# Bone morphogenetic protein 15 (BMP15) in Homo sapiens [O95972]

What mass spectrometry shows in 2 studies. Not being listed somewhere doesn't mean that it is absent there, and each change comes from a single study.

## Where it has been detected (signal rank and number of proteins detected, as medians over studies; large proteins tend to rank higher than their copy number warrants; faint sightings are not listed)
- oocytes: no. 410 of 1900 (1 study)
- germinal vesicle oocytes: no. 770 of 6000 (1 study)
- 2-cell embryo: no. 1600 of 6100 (1 study)
- blastocyst: no. 2800 of 5800 (1 study)

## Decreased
- human oocytes and preimplantation embryos from clinically discarded material; 2-cell embryo vs germinal vesicle oocyte: 4.3x (n=2)